# Streptomyces coelicolor SCO1767 (DNA hydrolase)

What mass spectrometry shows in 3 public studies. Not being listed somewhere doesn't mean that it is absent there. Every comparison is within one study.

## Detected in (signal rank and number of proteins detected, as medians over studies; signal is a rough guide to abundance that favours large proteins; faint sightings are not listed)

* cultured cells — no. 1100 of 1900 (3 studies, 710 to 1200)

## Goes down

* Streptomyces coelicolor colonies grown on SFM agar | strain 2H1I vs wild type | 2.2× (n=3)
* Streptomyces coelicolor colonies grown on SFM agar | strain 9H1A vs wild type | 2× (n=3)